ORP3C Oxysterol-binding protein-related protein 3C, Arabidopsis thaliana [Q93Y40]

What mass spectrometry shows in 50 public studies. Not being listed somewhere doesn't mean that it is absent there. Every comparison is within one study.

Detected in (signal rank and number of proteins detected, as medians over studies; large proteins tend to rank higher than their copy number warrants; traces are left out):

cell suspension culture	no. 920 of 4800 (1 study)
seed	no. 1500 of 7800 (1 study)
mature pollen	no. 1200 of 3700 (1 study)
embryo	no. 980 of 1900 (1 study)
leaf epidermis	no. 1400 of 3700 (1 study)
whole plant	no. 1700 of 4600 (5 studies, 1000 to 4800)
leaf	no. 1300 of 2800 (11 studies, middle half 1000 to 1500)
cultured cells	no. 1600 of 3500 (3 studies, 1300 to 2800)
seedling	no. 1700 of 4200 (16 studies, middle half 1300 to 2100)
dry seed	no. 1400 of 2800 (1 study)
root	no. 2200 of 5700 (6 studies, 980 to 4300)
leaf epidermis (Arabidopsis thaliana with Fusarium graminearum)	no. 1900 of 3600 (1 study)
rosette	no. 2000 of 3800 (3 studies, 1300 to 3600)
shoot	no. 2500 of 5200 (4 studies, 1100 to 3300)

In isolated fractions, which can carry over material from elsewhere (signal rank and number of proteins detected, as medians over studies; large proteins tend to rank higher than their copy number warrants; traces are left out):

cell suspension culture, soluble fraction	no. 1300 of 6000 (1 study)

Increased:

rosette leaves of Arabidopsis thaliana Col-0 plants; combined high light and chilling stress (72 h) vs control conditions, in Col-0: 1.7x (n=3)
rosette leaves of hydroponically grown Arabidopsis thaliana Col-0 plants; iron deficiency vs control: 1.8x (n=4)
rosette leaves of hydroponically grown Arabidopsis thaliana Col-0 plants; simultaneous copper and iron deficiency vs control: 2x (n=4)
whole Arabidopsis thaliana plants; var1-1 mutant vs wild type, under cold stress at 12 °C: 1.8x (n=3)
Arabidopsis thaliana plants; carbon starvation vs control with carbon, in atg5 knockout: 1.6x (n=4)
Arabidopsis thaliana plants; carbon starvation vs control with carbon, in atg7 knockout: 1.7x (n=4)
Arabidopsis thaliana plants; carbon starvation vs control with carbon, in atg8 nine-gene mutant: 1.7x (n=4)